# Protein changes in chicken DF-1 fibroblasts transfected with poly(I:C) for 6 hours

Chicken DF-1 fibroblasts were transfected with poly(I:C), a synthetic double-stranded RNA analogue, and compared with mock-treated cells after 6 hours using triple SILAC labelling. Cytoplasmic dsRNA is sensed by innate receptors such as MDA5, triggering interferon production. It also activates the kinase PKR, which phosphorylates eIF2-alpha and slows translation.

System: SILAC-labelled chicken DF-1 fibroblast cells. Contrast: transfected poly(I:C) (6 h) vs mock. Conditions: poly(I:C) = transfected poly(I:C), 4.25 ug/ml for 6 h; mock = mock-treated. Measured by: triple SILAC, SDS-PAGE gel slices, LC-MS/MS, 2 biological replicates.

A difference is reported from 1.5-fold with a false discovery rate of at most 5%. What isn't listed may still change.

Of 2535 proteins compared, 7 were higher and 4 lower in “poly(I:C)” than in “mock”.

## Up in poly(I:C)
id	protein name	fold	q
XP_015140431.3	UMP-CMP kinase 2, mitochondrial	6.6x	0.02
NP_001307351.1	interferon-induced protein with tetratricopeptide repeats 5	5.7x	0.02
NP_001384376.1	59 kDa 2-5-oligoadenylate synthase-like protein	5.3x	0.02
XP_015132092.3	probable E3 ubiquitin-protein ligase HERC3 isoform X2	5.2x	0.02
XP_416398.4	ubl carboxyl-terminal hydrolase 18 isoform X2	3.8x	0.03
XP_015152165.2	NFX1-type zinc finger-containing protein 1 isoform X1	2.9x	0.03
IRF3	Interferon regulatory factor 3	2.5x	0.04

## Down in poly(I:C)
gene or accession	description	fold	q
P08284	Histone H1.01	7.5x	0.02
XP_015149188.3	grpE protein homolog 2, mitochondrial	6x	0.02
PPP1R12A	Protein phosphatase 1 regulatory subunit 12A	3.4x	0.03
XP_025001062.2	la-related protein 4 isoform X3	3.1x	0.04

The increased proteins are interferon-stimulated gene products also seen with interferon treatment: CMPK2, IFIT5, OASL, HERC3, USP18, ZNFX1 and IRF3. Few proteins change, which fits PKR-mediated translational arrest limiting new protein synthesis in this short window. Histone H1.01 and mitochondrial GrpE homolog 2 are among the decreased proteins.